Title: Protein content of lysosomes purified from human HEK293T cells [1-195 of 2738]

Lysosomes were purified from wild-type human embryonic kidney HEK293T cells grown in heavy-isotope SILAC medium. Before purification these cells had been mixed with an equal number of light-labelled LYSET-knockout cells, so the heavy signal reports the wild-type contribution. The purified material was separated by SDS-PAGE, and each lane was cut into sections before LC-MS/MS.

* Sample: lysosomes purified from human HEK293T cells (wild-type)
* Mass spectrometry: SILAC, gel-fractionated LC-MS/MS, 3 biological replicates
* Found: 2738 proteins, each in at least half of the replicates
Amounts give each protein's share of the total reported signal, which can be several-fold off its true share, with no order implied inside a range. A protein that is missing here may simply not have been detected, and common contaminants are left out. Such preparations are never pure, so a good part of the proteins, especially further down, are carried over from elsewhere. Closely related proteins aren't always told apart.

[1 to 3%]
* ACTB Actin, cytoplasmic 1 [usual location: cytoplasm and cytoskeleton]
* ATP6V1B2 V-type proton ATPase subunit B, brain isoform [usual location: apical cell membrane and melanosome]
* CPVL Probable serine carboxypeptidase CPVL
* EEF1A1 Elongation factor 1-alpha 1 [usual location: cytoplasm and nucleus]
* FLOT1 Flotillin-1 [usual location: cell membrane and endosome]
* FLOT2 Flotillin-2 [usual location: cell membrane and membrane]
* HEXA Beta-hexosaminidase subunit alpha [usual location: lysosome]
* LAMP1 Lysosome-associated membrane glycoprotein 1 [usual location: lysosome and endosome membrane]
* LAMP2 Lysosome-associated membrane glycoprotein 2 [usual location: lysosome and endosome membrane]
* RAB7A Ras-related protein Rab-7a [usual location: cytoplasmic vesicle and phagosome membrane]

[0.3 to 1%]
* ALDOA Fructose-bisphosphate aldolase A [usual location: cytoplasm and myofibril]
* ARL8A ADP-ribosylation factor-like protein 8A [usual location: late endosome membrane and lysosome]
* ATP1A1 Sodium/potassium-transporting ATPase subunit alpha-1 [usual location: cell membrane and basolateral cell membrane]
* ATP5F1A ATP synthase F(1) complex subunit alpha, mitochondrial [usual location: mitochondrion and cell membrane]
* ATP5F1B ATP synthase F(1) complex subunit beta, mitochondrial [usual location: mitochondrion]
* ATP6V0D1 V-type proton ATPase subunit d 1 [usual location: membrane and lysosome]
* ATP6V1A V-type proton ATPase catalytic subunit A [usual location: cytoplasm and cytosol]
* ATP6V1C1 V-type proton ATPase subunit C 1 [usual location: cytoplasmic vesicle and secretory vesicle]
* ATP6V1E1 V-type proton ATPase subunit E 1 [usual location: apical cell membrane and cytoplasmic vesicle]
* ATP6V1H V-type proton ATPase subunit H [usual location: cytoplasmic vesicle and clathrin-coated vesicle membrane]
* CD63 CD63 antigen [usual location: cell membrane and lysosome]
* CNPY2 Protein canopy homolog 2 [usual location: endoplasmic reticulum]
* EEF1G Elongation factor 1-gamma
* ENO1 Alpha-enolase [usual location: cytoplasm and cell membrane]
* FUCA1 Tissue alpha-L-fucosidase [usual location: lysosome]
* GAA Lysosomal alpha-glucosidase [usual location: lysosome]
* GAPDH Glyceraldehyde-3-phosphate dehydrogenase [usual location: cytoplasm and cytosol]
* GBA1 Lysosomal acid glucosylceramidase [usual location: lysosome]
* GGH Gamma-glutamyl hydrolase [usual location: secreted and extracellular space]
* GLA Alpha-galactosidase A [usual location: lysosome]
* GLB1 Beta-galactosidase [usual location: lysosome and cytoplasm]
* GNS N-acetylglucosamine-6-sulfatase [usual location: lysosome]
* HEXB Beta-hexosaminidase subunit beta [usual location: lysosome and cytoplasmic vesicle]
* HNRNPM Heterogeneous nuclear ribonucleoprotein M [usual location: nucleus and nucleolus]
* HSP90AA1 Heat shock protein HSP 90-alpha [usual location: nucleus and cytoplasm]
* HSP90B1 Endoplasmin [usual location: endoplasmic reticulum and sarcoplasmic reticulum lumen]
* HSPA1A Heat shock 70 kDa protein 1A [usual location: cytoplasm and nucleus]
* HSPA5 Endoplasmic reticulum chaperone BiP [usual location: endoplasmic reticulum and melanosome]
* HSPA8 Heat shock cognate 71 kDa protein [usual location: cytoplasm and melanosome]
* HSPD1 60 kDa heat shock protein, mitochondrial [usual location: mitochondrion]
* LAMTOR1 Ragulator complex protein LAMTOR1 [usual location: lysosome and late endosome membrane]
* MAN2B1 Lysosomal alpha-mannosidase [usual location: lysosome]
* MDH2 Malate dehydrogenase, mitochondrial [usual location: mitochondrion]
* NPC2 NPC intracellular cholesterol transporter 2 [usual location: secreted and endoplasmic reticulum]
* P4HB Protein disulfide-isomerase [usual location: endoplasmic reticulum and melanosome]
* PDIA3 Protein disulfide-isomerase A3 [usual location: endoplasmic reticulum and melanosome]
* PKM Pyruvate kinase PKM [usual location: cytoplasm and nucleus]
* PLBD2 Putative phospholipase B-like 2 [usual location: lysosome]
* PLD3 5'-3' exonuclease PLD3 [usual location: endoplasmic reticulum and lysosome]
* PSAP Prosaposin [usual location: lysosome and secreted]
* SCARB1 SCARB1 protein
* SCARB2 Lysosome membrane protein 2 [usual location: lysosome]
* SCPEP1 Retinoid-inducible serine carboxypeptidase [usual location: secreted]
* STX12 Syntaxin-12 [usual location: endosome membrane and Golgi]
* TMEM106B Transmembrane protein 106B [usual location: late endosome membrane and lysosome]
* TSPAN3 Tetraspanin-3 [usual location: membrane]
* UBB Polyubiquitin-B [usual location: cytoplasm and nucleus]
* VAMP7 Vesicle-associated membrane protein 7 [usual location: cytoplasmic vesicle and secretory vesicle membrane]
* VDAC1 Non-selective voltage-gated ion channel VDAC1 [usual location: mitochondrion and cell membrane]
* VDAC2 Non-selective voltage-gated ion channel VDAC2 [usual location: mitochondrion and membrane]

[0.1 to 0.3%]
* ACP2 Lysosomal acid phosphatase [usual location: lysosome]
* AP2B1 AP-2 complex subunit beta [usual location: cell membrane and membrane]
* ARL8B ADP-ribosylation factor-like protein 8B [usual location: late endosome membrane and lysosome]
* ASAH1 Acid ceramidase [usual location: lysosome and secreted]
* ATP5MG ATP synthase F(0) complex subunit g, mitochondrial [usual location: mitochondrion]
* ATP6AP1 V-type proton ATPase subunit S1 [usual location: endoplasmic reticulum and cytoplasmic vesicle]
* ATP6V0A1 V-type proton ATPase 116 kDa subunit a 1 [usual location: cytoplasmic vesicle and clathrin-coated vesicle membrane]
* ATP6V0C V-type proton ATPase 16 kDa proteolipid subunit c [usual location: cytoplasmic vesicle and clathrin-coated vesicle membrane]
* ATP6V1D V-type proton ATPase subunit D [usual location: membrane and cytoplasmic vesicle]
* ATP6V1G1 V-type proton ATPase subunit G 1 [usual location: apical cell membrane]
* BCAP31 B-cell receptor-associated protein 31 [usual location: endoplasmic reticulum]
* BORCS5 BLOC-1-related complex subunit 5 [usual location: lysosome]
* BORCS6 BLOC-1-related complex subunit 6 [usual location: lysosome]
* BSG Basigin [usual location: melanosome and cell membrane]
* CANX Calnexin [usual location: endoplasmic reticulum and mitochondrion]
* CCT2 T-complex protein 1 subunit beta [usual location: cytoplasm]
* CCT7 T-complex protein 1 subunit eta [usual location: cytoplasm]
* CCT8 T-complex protein 1 subunit theta [usual location: cytoplasm and cytoskeleton]
* CCZ1 Vacuolar fusion protein CCZ1 homolog [usual location: lysosome]
* CKAP4 Cytoskeleton-associated protein 4 [usual location: endoplasmic reticulum and cell membrane]
* CKB Creatine kinase B-type [usual location: cytoplasm and cytosol]
* CLCN7 H(+)/Cl(-) exchange transporter 7 [usual location: lysosome]
* CLN5 Bis(monoacylglycero)phosphate synthase CLN5 [usual location: lysosome and membrane]
* CSE1L Exportin-2 [usual location: cytoplasm and nucleus]
* CTSA Lysosomal protective protein [usual location: lysosome]
* CTSB Cathepsin B [usual location: lysosome and melanosome]
* CTSV Cathepsin L2 [usual location: lysosome]
* DNASE2 Deoxyribonuclease-2-alpha [usual location: lysosome]
* DSG2 Desmoglein-2 [usual location: cell membrane and cell junction]
* DYNC1H1 Cytoplasmic dynein 1 heavy chain 1 [usual location: cytoplasm and cytoskeleton]
* EEF1B2 Elongation factor 1-beta
* EEF1D Elongation factor 1-delta [usual location: nucleus]
* EEF2 Elongation factor 2 [usual location: cytoplasm and nucleus]
* EIF4A1 Eukaryotic initiation factor 4A-I [usual location: cytoplasm and perinuclear region]
* ERP44 Endoplasmic reticulum resident protein 44 [usual location: endoplasmic reticulum]
* EZR Ezrin [usual location: apical cell membrane and cell projection]
* FASN Fatty acid synthase
* FUCA2 Plasma alpha-L-fucosidase [usual location: secreted]
* GANAB Neutral alpha-glucosidase AB [usual location: endoplasmic reticulum and Golgi]
* GM2A Ganglioside GM2 activator [usual location: lysosome]
* GNAI2 Guanine nucleotide-binding protein G(i) subunit alpha-2 [usual location: cytoplasm and cytoskeleton]
* GNAI3 Guanine nucleotide-binding protein G(i) subunit alpha-3 [usual location: cytoplasm and cell membrane]
* GNB1 Guanine nucleotide-binding protein G(I)/G(S)/G(T) subunit beta-1
* GOT2 Aspartate aminotransferase, mitochondrial [usual location: mitochondrion and cell membrane]
* H2AZ1 Histone H2A.Z [usual location: nucleus and chromosome]
* HADH Hydroxyacyl-coenzyme A dehydrogenase, mitochondrial [usual location: mitochondrion]
* HSP90AB1 Heat shock protein HSP 90-beta [usual location: cytoplasm and melanosome]
* HSPA9 Stress-70 protein, mitochondrial [usual location: mitochondrion and nucleus]
* HSPE1 10 kDa heat shock protein, mitochondrial [usual location: mitochondrion]
* IRS4 Insulin receptor substrate 4 [usual location: cell membrane]
* LAMTOR2 Ragulator complex protein LAMTOR2 [usual location: late endosome membrane and lysosome]
* LAMTOR3 Ragulator complex protein LAMTOR3 [usual location: late endosome membrane]
* LAMTOR4 Ragulator complex protein LAMTOR4 [usual location: lysosome]
* LAMTOR5 Ragulator complex protein LAMTOR5 [usual location: lysosome and cytoplasm]
* LDHA L-lactate dehydrogenase A chain [usual location: cytoplasm]
* LDHB L-lactate dehydrogenase B chain [usual location: cytoplasm and mitochondrion]
* LGMN Legumain [usual location: lysosome]
* LIPA Lysosomal acid lipase/cholesteryl ester hydrolase [usual location: lysosome]
* LMNB1 Lamin-B1 [usual location: nucleus]
* LRPPRC Leucine-rich PPR motif-containing protein, mitochondrial [usual location: mitochondrion and nucleus]
* MAN1A2 Mannosyl-oligosaccharide 1,2-alpha-mannosidase IB [usual location: Golgi]
* MFSD1 Lysosomal dipeptide transporter MFSD1 [usual location: lysosome]
* MTHFD1 C-1-tetrahydrofolate synthase, cytoplasmic [usual location: cytoplasm]
* MYH9 Myosin-9 [usual location: cytoplasm and cytoskeleton]
* NCSTN Nicastrin [usual location: membrane and cytoplasmic vesicle membrane]
* NEU1 Sialidase-1 [usual location: lysosome and cell membrane]
* NPC1 NPC intracellular cholesterol transporter 1 [usual location: late endosome membrane and lysosome]
* PDCD6IP Programmed cell death 6-interacting protein [usual location: cytoplasm and cytosol]
* PDIA4 Protein disulfide-isomerase A4 [usual location: endoplasmic reticulum and melanosome]
* PDIA6 Protein disulfide-isomerase A6 [usual location: endoplasmic reticulum and cell membrane]
* PGRMC1 Membrane-associated progesterone receptor component 1 [usual location: microsome membrane and smooth endoplasmic reticulum membrane]
* PHB1 Prohibitin 1 [usual location: mitochondrion and nucleus]
* PHB2 Prohibitin-2 [usual location: mitochondrion and cytoplasm]
* PHGDH D-3-phosphoglycerate dehydrogenase
* PI4K2A Phosphatidylinositol 4-kinase type 2-alpha [usual location: Golgi and membrane raft]
* PLS3 Plastin-3 [usual location: cytoplasm]
* PPIB Peptidyl-prolyl cis-trans isomerase B [usual location: virion and endoplasmic reticulum]
* PPT1 Palmitoyl-protein thioesterase 1 [usual location: lysosome and secreted]
* PPT2 Lysosomal thioesterase PPT2 [usual location: lysosome]
* PRC1 Protein regulator of cytokinesis 1 [usual location: nucleus and cytoplasm]
* PRCP Lysosomal Pro-X carboxypeptidase [usual location: lysosome]
* PRDX1 Peroxiredoxin-1 [usual location: cytoplasm and melanosome]
* PRKCSH Glucosidase 2 subunit beta
* PRKDC DNA-dependent protein kinase catalytic subunit [usual location: nucleus and nucleolus]
* PSAT1 Phosphoserine aminotransferase
* RAB5C Ras-related protein Rab-5C [usual location: cell membrane and early endosome membrane]
* RACGAP1 Rac GTPase-activating protein 1 [usual location: nucleus and cytoplasm]
* RAP1B Ras-related protein Rap-1b [usual location: cell membrane and cytoplasm]
* RCC1 Regulator of chromosome condensation [usual location: nucleus and chromosome]
* RHOU Rho-related GTP-binding protein RhoU [usual location: cell membrane and Golgi]
* RNASET2 Ribonuclease T2 [usual location: secreted and lysosome]
* RPN1 Dolichyl-diphosphooligosaccharide--protein glycosyltransferase subunit 1 [usual location: endoplasmic reticulum and melanosome]
* RPN2 Dolichyl-diphosphooligosaccharide--protein glycosyltransferase subunit 2 [usual location: endoplasmic reticulum]
* SCAMP3 Secretory carrier-associated membrane protein 3 [usual location: membrane]
* SDCBP Syntenin-1 [usual location: cell junction and focal adhesion]
* SEC61A1 Protein transport protein Sec61 subunit alpha isoform 1 [usual location: endoplasmic reticulum]
* SGSH N-sulphoglucosamine sulphohydrolase [usual location: lysosome]
* SLC18B1 MFS-type transporter SLC18B1 [usual location: cytoplasmic vesicle and secretory vesicle membrane]
* SLC25A5 ADP/ATP translocase 2 [usual location: mitochondrion and membrane]
* SLC3A2 Amino acid transporter heavy chain SLC3A2 [usual location: apical cell membrane and cell membrane]
* SPNS1 Protein spinster homolog 1 [usual location: lysosome and mitochondrion]
* STARD3NL STARD3 N-terminal-like protein [usual location: late endosome membrane]
* STK11IP Serine/threonine-protein kinase 11-interacting protein [usual location: cytoplasm]
* STOM Stomatin [usual location: cell membrane and cytoplasm]
* STOML2 Stomatin-like protein 2, mitochondrial [usual location: cell membrane and mitochondrion]
* STX3 Syntaxin-3 [usual location: apical cell membrane and nucleus]
* STX7 Syntaxin-7 [usual location: early endosome membrane]
* TAGLN2 Transgelin-2
* TFRC Transferrin receptor protein 1 [usual location: cell membrane and melanosome]
* TMEM192 Transmembrane protein 192 [usual location: lysosome and late endosome]
* TPP1 Tripeptidyl-peptidase 1 [usual location: lysosome and melanosome]
* TRAP1 Heat shock protein 75 kDa, mitochondrial [usual location: mitochondrion]
* TTYH3 Protein tweety homolog 3 [usual location: cell membrane]
* TUBA1C Tubulin alpha-1C chain [usual location: cytoplasm and cytoskeleton]
* TUBA3C Tubulin alpha-3C chain [usual location: cytoplasm and cytoskeleton]
* TUBB Tubulin beta chain [usual location: cytoplasm and cytoskeleton]
* TUBB4A Tubulin beta-4A chain [usual location: cytoplasm and cytoskeleton]
* TUFM Elongation factor Tu, mitochondrial [usual location: mitochondrion]
* VDAC3 Non-selective voltage-gated ion channel VDAC3 [usual location: mitochondrion and membrane]
* VIM Vimentin [usual location: cytoplasm and cytoskeleton]
* VTI1B Vesicle transport through interaction with t-SNAREs homolog 1B [usual location: early endosome membrane and late endosome membrane]
* YWHAE 14-3-3 protein epsilon [usual location: nucleus and cytoplasm]

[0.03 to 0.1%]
* ANXA2 Annexin A2 [usual location: secreted and extracellular space]
* BCKDHA 2-oxoisovalerate dehydrogenase subunit alpha, mitochondrial [usual location: mitochondrion]
* CCT4 T-complex protein 1 subunit delta [usual location: cytoplasm and melanosome]
* HYOU1 Hypoxia up-regulated protein 1 [usual location: endoplasmic reticulum]
* KIF23 Kinesin-like protein
* LRRC59 Leucine-rich repeat-containing protein 59 [usual location: microsome membrane and endoplasmic reticulum]
* MACROH2A1 Core histone macro-H2A.1 [usual location: nucleus and chromosome]
* NAGLU Alpha-N-acetylglucosaminidase [usual location: lysosome]
* NPM1 Nucleophosmin [usual location: nucleus and nucleolus]
* RAB35 Ras-related protein Rab-35 [usual location: cell membrane and membrane]
* SLC1A5 Neutral amino acid transporter B(0) [usual location: cell membrane and melanosome]
* SNX11 Sorting nexin-11 [usual location: cell membrane and endosome]
* YWHAQ 14-3-3 protein theta [usual location: cytoplasm]

Lysosomal membrane proteins (LAMP1, LAMP2, SCARB2, CD63), V-ATPase subunits and luminal hydrolases such as HEXA, HEXB, GLA, GAA and CPVL rank high. Mitochondrial proteins (HSPD1, VDAC1, ATP synthase subunits) and ER chaperones (HSPA5, HSP90B1) are also prominent, so this is an enriched lysosomal fraction rather than a pure one. Values are each protein's share of the total protein signal in the preparation, not absolute amounts.